# RWD domain-containing protein (Tb927.1.1220) in Trypanosoma brucei

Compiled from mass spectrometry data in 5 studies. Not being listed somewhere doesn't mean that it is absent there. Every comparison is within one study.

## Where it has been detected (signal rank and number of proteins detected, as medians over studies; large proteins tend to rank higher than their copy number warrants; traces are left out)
• cultured cells  no. 2200 of 3700 (3 studies, 1400 to 2400)
• bloodstream form  no. 2600 of 3900 (1 study)
• bloodstream-form parasites (Trypanosoma brucei brucei with Mus musculus)  no. 3600 of 5300 (1 study)